## Proteins co-purifying with HA-tagged atlastin-2 in dengue virus-infected human A549 cells

Atlastin-2 (ATL2) is an ER-shaping GTPase that fuses ER tubules; in flavivirus infection the ER is remodelled into the membranes where the viral genome replicates. A549 cells stably expressing HA-tagged ATL2 were infected with dengue virus serotype 2 for 48 hours, and anti-HA pull-downs were compared with those from infected cells expressing the HA tag alone.

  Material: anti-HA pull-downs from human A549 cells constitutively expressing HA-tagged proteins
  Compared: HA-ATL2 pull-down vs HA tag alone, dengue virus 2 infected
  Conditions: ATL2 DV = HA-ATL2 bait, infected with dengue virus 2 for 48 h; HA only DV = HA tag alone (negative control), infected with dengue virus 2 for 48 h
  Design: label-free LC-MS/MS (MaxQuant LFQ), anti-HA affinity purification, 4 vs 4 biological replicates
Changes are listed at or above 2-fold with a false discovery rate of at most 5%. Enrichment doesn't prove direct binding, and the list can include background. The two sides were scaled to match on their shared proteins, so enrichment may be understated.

Of 696 proteins tested, 4 were enriched.

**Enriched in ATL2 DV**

| Symbol | Protein id | Protein | Fold change | Replicates agreeing | q |
| --- | --- | --- | --- | --- | --- |
| ATL2 | Q8NHH9 | Atlastin-2 | 9900-fold | 4/4 | 0.007 |

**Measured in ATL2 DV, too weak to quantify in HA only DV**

| Symbol | Accession | Name | Replicates detected |
| --- | --- | --- | --- |
| DDX6 | P26196 | Probable ATP-dependent RNA helicase DDX6 | 4/4 |
| PSMC3 | P17980 | 26S proteasome regulatory subunit 6A | 4/4 |
| SGPL1 | O95470 | Sphingosine-1-phosphate lyase 1 | 4/4 |

Apart from the bait itself, three proteins pass the test for specific co-purification: the RNA helicase DDX6, the proteasome subunit PSMC3 and the ER enzyme sphingosine-1-phosphate lyase. No dengue virus proteins are among the enriched proteins.